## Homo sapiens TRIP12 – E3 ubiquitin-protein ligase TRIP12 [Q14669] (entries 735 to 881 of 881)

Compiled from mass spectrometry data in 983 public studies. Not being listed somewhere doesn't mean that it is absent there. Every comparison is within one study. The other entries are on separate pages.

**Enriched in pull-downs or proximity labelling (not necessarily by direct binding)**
anti-GFP pull-downs from human K562 cells; GFP-USP7 pull-down vs GFP alone: 450-fold (n=3)
streptavidin pull-downs after antibody-targeted ProtA-Turbo biotinylation in human MCF7 cells; H3K9me3-targeted ProtA-Turbo vs IgG-targeted control: 4.5-fold (n=3)
streptavidin pull-downs of biotinylated proteins from human MRC-5/hTERT lung fibroblasts expressing TurboID fusions; IFNAR2-TurboID vs Lyn11-GFP-TurboID, no IFN-α2: 2.4-fold (n=3)
human NCI-H69 small cell lung cancer cells; EZH2 ProtA-TurboID vs IgG control, after DMSO: 3.2-fold (n=3)
anti-FLAG pull-downs from human RCC4 cells; Flag-VHL pull-down vs control pull-down: quantified only in Flag-VHL (n=3)
immunoprecipitates from human U2OS cells; MCL1 pull-down vs control IgG, in HUWE1 siRNA cells: 3.7-fold (n=3)
streptavidin pull-downs from human U87MG glioma cells; surface-biotinylated capture vs control capture, normoxia: 12-fold (n=3)
streptavidin pull-downs from human U87MG glioma cells; surface-biotinylated capture vs control capture, hypoxia: 4.1-fold (n=3)
streptavidin pull-downs from human U87MG glioma cells; endocytosed biotinylated capture vs control capture, normoxia: 4.7-fold (n=3)
streptavidin pull-downs after antibody-targeted ProtA-Turbo biotinylation in human U937 cells; H3K9me3-targeted ProtA-Turbo vs IgG-targeted control: 4.2-fold (n=3)
anti-ARID1A co-immunoprecipitations from human UROtsa urothelial cells; ARID1A antibody pull-down vs IgG control: 3-fold (n=3)

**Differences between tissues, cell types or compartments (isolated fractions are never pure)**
Homo sapiens CD4+ T cells; nucleus vs cytosol, resting cells: 11-fold higher (n=3)
Homo sapiens cultured cells; nucleus vs cytoplasm in mock-infected cells: 14-fold higher (n=4)
Homo sapiens; immortalized HCMEC/D3 cells vs primary HBMVEC: 1.5-fold higher (n=3)
Homo sapiens HEK293F cells; nuclear fraction vs cytoplasmic fraction: 2.5-fold higher (n=4)
Homo sapiens; hepatic stellate cells vs hepatocytes: 2.6-fold higher (n=3)
Homo sapiens; HepG2 cells vs PH5CH hepatocytes: 1.5-fold lower (n=3)
Homo sapiens; HT-29 cells vs iPSCs: 1.4-fold higher (n=3)
Homo sapiens; KURAMOCHI vs OVSAHO cells: 2.3-fold higher (n=6)
Homo sapiens; KURAMOCHI vs CAOV3 cells: 2.1-fold higher (n=6)
Homo sapiens; liver sinusoidal endothelial cells vs hepatocytes: 2.6-fold higher (n=3)
Homo sapiens; MCF-7 vs HEK293 cells: 2.3-fold lower (n=3)
human neural stem cells; nucleus vs whole cell input: 3.4-fold higher (n=4)
human neural stem cells; nucleus vs cytosol: 4-fold higher (n=4)
Homo sapiens; RKO cells vs iPSCs: 1.5-fold higher (n=3)
Homo sapiens trophectoderm stem cells; extruded nanovesicles vs whole cell lysate: 3.8-fold lower (n=5)

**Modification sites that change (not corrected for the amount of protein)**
K1415 acetylation (Q14669): human HAP1 cells; HDAC3 knockout with catalytically inactive HDAC3 vs wild type: 1.3-fold higher (n=3)
K158 acetylation (Q14669): human HAP1 cells; MS-275 (3 µM, 24 h) vs untreated: 1.3-fold lower (n=3)
K815 acetylation (Q14669): human HAP1 cells; HDAC3 knockout with catalytically inactive HDAC3 vs wild type: 1.3-fold higher (n=3)
S100 phosphorylation (Q14669): human 5637 bladder cancer cells; hypoxia and glucose deprivation vs normoxia and glucose-replete: quantified only in 5637 normoxia (n=3)
S100 phosphorylation (Q14669): human BL-2 Burkitt lymphoma cells; 30 min anti-IgM stimulation vs unstimulated, both with DMSO solvent: 1.5-fold lower (n=2)
S100 phosphorylation (Q14669): human MIA PaCa-2 pancreatic cancer cells; MRTX1257 (24 h) vs DMSO: 1.5-fold lower (n=4)
S100 phosphorylation (Q14669): human OVCAR5 ovarian cancer cells; cisplatin for 24 h vs untreated, V5-CT45 cells: 3.1-fold lower (n=4)
S1016 phosphorylation (Q14669): human DLD-1 cells; 10% serum (10 min) vs untreated: 1.7-fold lower (n=4)
S1016 phosphorylation (Q14669): human MIA PaCa-2 pancreatic cancer cells; MRTX1257 (24 h) vs DMSO: 1.4-fold lower (n=4)
S1016 phosphorylation (Q14669): human OVCAR5 ovarian cancer cells; cisplatin for 24 h vs untreated, V5-CT45 cells: 1.9-fold lower (n=4)
S1016 phosphorylation (Q14669): human retinal pigment epithelial cells; USP7 inhibitor (2 h) vs untreated: 1.5-fold lower (n=3)
S1016 phosphorylation (Q14669): human retinal pigment epithelial cells; USP7 inhibitor (4 h) vs untreated: 1.6-fold lower (n=2)
S1016 phosphorylation (Q14669): human retinal pigment epithelial cells; okadaic acid vs untreated: 2.1-fold lower (n=3)
S1016 phosphorylation (Q14669): human RPE1 epithelial cells; DYRK1B-SFB overexpression (doxycycline, 36 h) vs DYRK1B control line: 1.3-fold higher (n=2)
S1016 phosphorylation (Q14669): differentiated human SGBS adipocytes at day 12 vs human SGBS preadipocytes; differentiated adipocytes (solvent) vs preadipocytes: 2-fold higher (n=4)
S1016 phosphorylation (Q14669): human SW837 colorectal cancer cells; MRTX1257 (72 h) vs DMSO: 1.4-fold lower (n=4)
S1030 phosphorylation (Q14669): human NCI-H358 lung cancer cells; MRTX1257 (24 h) vs DMSO: 1.4-fold lower (n=4)
S1030 phosphorylation (Q14669): human MIA PaCa-2 pancreatic cancer cells; MRTX1257 (24 h) vs DMSO: 1.6-fold lower (n=4)
S1036 phosphorylation (Q14669): human 59M ovarian cancer cells; CT45 siRNA vs control siRNA, untreated: 1.7-fold higher (n=4)
S1036 phosphorylation (Q14669): human NCI-H358 lung cancer cells; MRTX1257 (24 h) vs DMSO: 1.5-fold lower (n=4)
S1036 phosphorylation (Q14669): human MIA PaCa-2 pancreatic cancer cells; MRTX1257 (24 h) vs DMSO: 1.5-fold lower (n=4)
S1036 phosphorylation (Q14669): human OVCAR5 ovarian cancer cells; cisplatin for 24 h vs untreated, V5-CT45 cells: 3.4-fold lower (n=4)
S1036 phosphorylation (Q14669): human PANC-1 pancreatic carcinoma cells; vvDD-IL2 vaccinia virus infection vs mock: 1.3-fold lower (n=4)
S1036 phosphorylation (Q14669): human retinal pigment epithelial cells; USP7 inhibitor (2 h) vs untreated: 2-fold lower (n=3)
S1036 phosphorylation (Q14669): human retinal pigment epithelial cells; USP7 inhibitor (4 h) vs untreated: 2-fold lower (n=2)
S1036 phosphorylation (Q14669): human retinal pigment epithelial cells; okadaic acid vs untreated: 1.9-fold lower (n=3)
S1036 phosphorylation (Q14669): human RPE1 epithelial cells; DYRK1B-SFB overexpression (doxycycline, 36 h) vs DYRK1B control line: 1.9-fold lower (n=2)
S1036 phosphorylation (Q14669): human SW837 colorectal cancer cells; MRTX1257 (24 h) vs DMSO: 1.5-fold lower (n=4)
S1059 phosphorylation (Q14669): human BL-2 Burkitt lymphoma cells; 30 min anti-IgM stimulation vs unstimulated, both with DMSO solvent: 1.4-fold higher (n=2)
S1063 phosphorylation (A0A6Q8PHK0): human pancreatic ductal adenocarcinoma cells; copanlisib plus subasumstat (24 h) vs vehicle control (24 h): 1.8-fold lower (n=3)
S1067 phosphorylation (A0A6Q8PHK0): human pancreatic ductal adenocarcinoma cells; copanlisib (24 h) vs vehicle control (24 h): 2-fold lower (n=3)
S1067 phosphorylation (A0A6Q8PHK0): human pancreatic ductal adenocarcinoma cells; copanlisib plus subasumstat (24 h) vs vehicle control (24 h): 2-fold lower (n=3)
S1073 phosphorylation (A0A6Q8PHK0): human pancreatic ductal adenocarcinoma cells; copanlisib plus subasumstat (24 h) vs vehicle control (24 h): 2.8-fold lower (n=3)
S1078 phosphorylation (Q14669): human retinal pigment epithelial cells; USP7 inhibitor (2 h) vs untreated: 1.3-fold higher (n=3)
S1078 phosphorylation (Q14669): human retinal pigment epithelial cells; USP7 inhibitor (4 h) vs untreated: 1.6-fold higher (n=2)
S1078 phosphorylation (Q14669): human retinal pigment epithelial cells; okadaic acid vs untreated: 2.4-fold higher (n=3)
S1078 phosphorylation (Q14669): human SW-480 colorectal adenocarcinoma cells; LB-100 (4 µM, 12 h) vs untreated: 1.9-fold higher (n=4)
S109 phosphorylation (Q14669): human PANC-1 pancreatic carcinoma cells; vvDD-IL2 vaccinia virus infection vs mock: 1.5-fold lower (n=4)
S1105 phosphorylation (A0A6Q8PHK0): human pluripotent stem cells differentiating into cerebral organoids; 1 day vs 0 min of differentiation: 1.3-fold lower (n=4)
S1105 phosphorylation (A0A6Q8PHK0): human pluripotent stem cells differentiating into cerebral organoids; 4 days vs 0 min of differentiation: 1.4-fold lower (n=4)
S12 phosphorylation (Q14669): human MM.1S multiple myeloma cells; 18 nM carfilzomib (24 h) vs DMSO: 7-fold higher (n=3)
S12 phosphorylation (Q14669): human RPE1 epithelial cells; DYRK1B-SFB overexpression (doxycycline, 36 h) vs DYRK1B control line: 1.3-fold lower (n=2)
S12 phosphorylation (Q14669): human SW-480 colorectal adenocarcinoma cells; LB-100 (4 µM, 12 h) vs untreated: 2.2-fold higher (n=4)
S1248 phosphorylation (Q14669): human BL-2 Burkitt lymphoma cells; 30 min anti-IgM stimulation vs unstimulated, both with DMSO solvent: 1.4-fold higher (n=2)
S127 phosphorylation (Q14669): human BL-2 Burkitt lymphoma cells; 30 min anti-IgM stimulation vs unstimulated, both with DMSO solvent: 2.1-fold lower (n=2)
S127 phosphorylation (Q14669): human PANC-1 pancreatic carcinoma cells; vvDD-IL2 vaccinia virus infection vs mock: 1.6-fold lower (n=4)
S127 phosphorylation (Q14669): human retinal pigment epithelial cells; USP7 inhibitor (2 h) vs untreated: 1.7-fold lower (n=3)
S127 phosphorylation (Q14669): human retinal pigment epithelial cells; USP7 inhibitor (4 h) vs untreated: 1.8-fold lower (n=2)
S127 phosphorylation (Q14669): human retinal pigment epithelial cells; okadaic acid vs untreated: 1.5-fold lower (n=3)
S127 phosphorylation (Q14669): human RPE-1 retinal pigment epithelial cells; DYRK1A(WT)-SFB overexpression vs parental: 2.6-fold lower (n=4)
S127 phosphorylation (Q14669): human RPE-1 retinal pigment epithelial cells; kinase-dead DYRK1A(K188R)-SFB vs wild-type DYRK1A-SFB overexpression: 2.2-fold higher (n=4)
S1317 and/or S1322 phosphorylation (Q14669): differentiated human SGBS adipocytes at day 12 vs human SGBS preadipocytes; differentiated adipocytes (solvent) vs preadipocytes: 7.2-fold higher (n=4)
S1376 phosphorylation (Q14669): human DLD-1 cells; 10% serum (10 min) vs untreated: 9-fold lower (n=4)
S1427 phosphorylation (Q14669): human retinal pigment epithelial cells; USP7 inhibitor (2 h) vs untreated: 1.6-fold lower (n=3)
S1427 phosphorylation (Q14669): human retinal pigment epithelial cells; USP7 inhibitor (4 h) vs untreated: 1.7-fold lower (n=2)
S1427 phosphorylation (Q14669): human retinal pigment epithelial cells; okadaic acid vs untreated: 1.5-fold lower (n=3)
S1427 phosphorylation (Q14669): human SW-480 colorectal adenocarcinoma cells; LB-100 (4 µM, 12 h) vs untreated: 1.5-fold lower (n=4)
S154 phosphorylation (Q14669): human NCI-H358 lung cancer cells; MRTX1257 (24 h) vs DMSO: 3.1-fold lower (n=4)
S16 phosphorylation (Q14669): human PANC-1 pancreatic carcinoma cells; vvDD-IL2 vaccinia virus infection vs mock: 1.4-fold lower (n=4)
S161 phosphorylation (Q14669): human OVCAR5 ovarian cancer cells; cisplatin for 24 h vs untreated, V5-CT45 cells: quantified only in CT45 cisplatin 24h (n=4)
S161 and/or S163 phosphorylation (Q14669): human RPE-1 retinal pigment epithelial cells; DYRK1A(WT)-SFB overexpression vs parental: 1.3-fold higher (n=4)
S161 and/or S163 phosphorylation (Q14669): human RPE-1 retinal pigment epithelial cells; kinase-dead DYRK1A(K188R)-SFB vs wild-type DYRK1A-SFB overexpression: 1.4-fold lower (n=4)
S169 phosphorylation (A0A6Q8PHK0): human pluripotent stem cells differentiating into cerebral organoids; 4 days vs 0 min of differentiation: 1.5-fold lower (n=4)
S169 phosphorylation (A0A6Q8PHK0): human pluripotent stem cells differentiating into cerebral organoids; 8 days vs 0 min of differentiation: 1.8-fold lower (n=4)
S267 phosphorylation (Q14669): human PANC-1 pancreatic carcinoma cells; vvDD-IL2 vaccinia virus infection vs mock: 1.7-fold lower (n=4)
S278 phosphorylation (Q14669): human PANC-1 pancreatic carcinoma cells; vvDD-IL2 vaccinia virus infection vs mock: 2.5-fold lower (n=4)
S312 phosphorylation (Q14669): FACS-sorted erythroid cells from in vitro differentiation of human CD34+ hematopoietic stem and progenitor cells; orthochromatic stage vs polychromatophilic stage: 2-fold higher (n=4)
S312 phosphorylation (Q14669): human OVCAR5 ovarian cancer cells; cisplatin for 24 h vs untreated, V5-CT45 cells: 1.8-fold lower (n=4)
S312 phosphorylation (Q14669): human retinal pigment epithelial cells; USP7 inhibitor (4 h) vs untreated: 1.3-fold lower (n=2)
S312 phosphorylation (Q14669): human retinal pigment epithelial cells; okadaic acid vs untreated: 1.3-fold lower (n=3)
S312 phosphorylation (Q14669): human RPE-1 retinal pigment epithelial cells; DYRK1A(WT)-SFB overexpression vs parental: 1.3-fold higher (n=4)
S312 phosphorylation (Q14669): human RPE-1 retinal pigment epithelial cells; kinase-dead DYRK1A(K188R)-SFB vs wild-type DYRK1A-SFB overexpression: 1.4-fold lower (n=4)
S312 phosphorylation (Q14669): differentiated human SGBS adipocytes at day 12 vs human SGBS preadipocytes; differentiated adipocytes (solvent) vs preadipocytes: 3.6-fold higher (n=4)
S340 phosphorylation (Q14669): human retinal pigment epithelial cells; USP7 inhibitor (2 h) vs untreated: 1.5-fold higher (n=3)
S36 phosphorylation (Q14669): human skin-derived mast cells cultured from skin; SCF (30 min) vs untreated: quantified only in SCF 30 min (n=3)
S36 phosphorylation (Q14669): human skin-derived mast cells cultured from foreskin tissue; SCF (30 min) vs untreated: quantified only in SCF 30 min (n=3)
S378 phosphorylation (A0A6Q8PHK0): human pancreatic ductal adenocarcinoma cells; copanlisib (24 h) vs vehicle control (24 h): 3-fold higher (n=3)
S424 phosphorylation (Q14669): human cardiac myocytes (HCM) in culture; 10% serum (10 min) vs untreated: 2-fold higher (n=4)
S424 phosphorylation (Q14669): human PANC-1 pancreatic carcinoma cells; vvDD-IL2 vaccinia virus infection vs mock: 2.6-fold lower (n=4)
S45 phosphorylation (A0A6Q8PHK0): human pluripotent stem cells differentiating into cerebral organoids; 4 days vs 0 min of differentiation: 1.3-fold higher (n=4)
S472 phosphorylation (A0A6Q8PHK0): human pancreatic ductal adenocarcinoma cells; copanlisib plus subasumstat (24 h) vs vehicle control (24 h): 2.3-fold lower (n=3)
S77 phosphorylation (Q14669): human RPE-1 retinal pigment epithelial cells; kinase-dead DYRK1A(K188R)-SFB vs wild-type DYRK1A-SFB overexpression: 1.3-fold lower (n=4)
S812 phosphorylation (Q14669): human PANC-1 pancreatic carcinoma cells; vvDD-IL2 vaccinia virus infection vs mock: 1.9-fold higher (n=4)
S942 phosphorylation (Q14669): human OVCAR5 ovarian cancer cells; cisplatin for 24 h vs untreated, V5 control cells: 2.2-fold lower (n=4)
S987 phosphorylation (Q14669): human BT-474 cells; 10% serum (10 min) vs untreated: 90-fold lower (n=4)
S987 phosphorylation (Q14669): human cardiac myocytes (HCM) in culture; 10% serum (10 min) vs untreated: 4.3-fold lower (n=4)
S987 phosphorylation (Q14669): human liver cancer cells; PIM3 overexpression vs control: 1.7-fold higher (n=3)
S987 phosphorylation (Q14669): human OVCAR5 ovarian cancer cells; cisplatin for 24 h vs untreated, V5 control cells: 1.9-fold higher (n=4)
S987 phosphorylation (Q14669): human OVCAR5 ovarian cancer cells; cisplatin for 24 h vs untreated, V5-CT45 cells: 2.2-fold higher (n=4)
S987 phosphorylation (Q14669): human retinal pigment epithelial cells; USP7 inhibitor (2 h) vs untreated: 1.3-fold higher (n=3)
S987 phosphorylation (Q14669): human retinal pigment epithelial cells; USP7 inhibitor (4 h) vs untreated: 1.5-fold higher (n=2)
S987 phosphorylation (Q14669): human retinal pigment epithelial cells; okadaic acid vs untreated: 2.6-fold higher (n=3)
S991 phosphorylation (Q14669): human A549 cells; HBSS starvation (1 h) vs fed DMEM: 1.7-fold lower (n=6)
S991 phosphorylation (Q14669): human DLD-1 cells; 10% serum (10 min) vs untreated: 51-fold lower (n=4)
S991 phosphorylation (Q14669): human HCT116 cells; Salmonella infection (30 min) vs uninfected: 1.7-fold lower (n=3)
S991 phosphorylation (Q14669): human foreskin fibroblast HFF-1 cells; monkeypox virus infection (24 h) vs mock: 1.6-fold higher (n=5)
S991 phosphorylation (Q14669): human MIA PaCa-2 pancreatic cancer cells; MRTX1257 (24 h) vs DMSO: 1.7-fold lower (n=4)
S991 phosphorylation (Q14669): human retinal pigment epithelial cells; okadaic acid vs untreated: 2.1-fold lower (n=3)
S991 phosphorylation (Q14669): human RPE-1 retinal pigment epithelial cells; DYRK1A(WT)-SFB overexpression vs parental: 1.7-fold lower (n=4)
S991 phosphorylation (Q14669): human RPE-1 retinal pigment epithelial cells; kinase-dead DYRK1A(K188R)-SFB vs wild-type DYRK1A-SFB overexpression: 1.9-fold higher (n=4)
S991 phosphorylation (Q14669): human SW837 colorectal cancer cells; MRTX1257 (72 h) vs DMSO: 1.4-fold lower (n=4)
S991 phosphorylation (Q14669): human U2OS osteosarcoma cells; ionizing irradiation vs untreated, RNA-Bee lysis: 1.5-fold lower (n=3)
S997 phosphorylation (Q14669): human cardiac myocytes (HCM) in culture; 10% serum (10 min) vs untreated: 2.4-fold lower (n=4)
S997 phosphorylation (Q14669): human DLD-1 cells; 10% serum (10 min) vs untreated: 1.7-fold lower (n=4)
S997 phosphorylation (Q14669): human HaCaT cells; 10% serum (10 min) vs untreated: 2.6-fold lower (n=4)
S997 phosphorylation (Q14669): human HCT116 cells; Salmonella infection (30 min) vs uninfected: 2.1-fold lower (n=3)
S997 phosphorylation (Q14669): human HCT116 cells; Salmonella infection for 2 h vs 30 min: 2-fold higher (n=3)
S997 phosphorylation (Q14669): human HEK293 cells; 14H SGK inhibitor vs DMSO, both with IGF1: 1.7-fold lower (n=3)
S997 phosphorylation (Q14669): human MIA PaCa-2 pancreatic cancer cells; MRTX1257 (24 h) vs DMSO: 1.5-fold lower (n=4)
S997 phosphorylation (Q14669): human MIA PaCa-2 cells; 10% serum (10 min) vs untreated: 1.9-fold lower (n=4)
S997 phosphorylation (Q14669): human ML-1 cells; 10% serum (10 min) vs untreated: 2.1-fold lower (n=4)
S997 phosphorylation (Q14669): human retinal pigment epithelial cells; okadaic acid vs untreated: 3.3-fold higher (n=3)
S997 phosphorylation (Q14669): human RPE-1 retinal pigment epithelial cells; DYRK1A(WT)-SFB overexpression vs parental: 1.7-fold lower (n=4)
S997 phosphorylation (Q14669): human RPE-1 retinal pigment epithelial cells; kinase-dead DYRK1A(K188R)-SFB vs wild-type DYRK1A-SFB overexpression: 1.4-fold higher (n=4)
S997 phosphorylation (Q14669): human SW-480 colorectal adenocarcinoma cells; LB-100 (4 µM, 12 h) vs untreated: 2-fold higher (n=4)
T1032 phosphorylation (Q14669): human OVCAR5 ovarian cancer cells; cisplatin for 24 h vs untreated, V5-CT45 cells: 4.5-fold higher (n=4)
T748 phosphorylation (Q14669): human PANC-1 pancreatic carcinoma cells; vvDD-IL2 vaccinia virus infection vs mock: 2.1-fold lower (n=4)
T941 phosphorylation (Q14669): human PANC-1 pancreatic carcinoma cells; vvDD-IL2 vaccinia virus infection vs mock: 1.5-fold lower (n=4)
T941 phosphorylation (Q14669): human RPE-1 retinal pigment epithelial cells; DYRK1A(WT)-SFB overexpression vs parental: 2.3-fold lower (n=4)
T941 phosphorylation (Q14669): human RPE-1 retinal pigment epithelial cells; kinase-dead DYRK1A(K188R)-SFB vs wild-type DYRK1A-SFB overexpression: 3.3-fold higher (n=4)
Y1015 phosphorylation (Q14669): human MIA PaCa-2 pancreatic cancer cells; MRTX1257 (24 h) vs DMSO: 1.4-fold lower (n=4)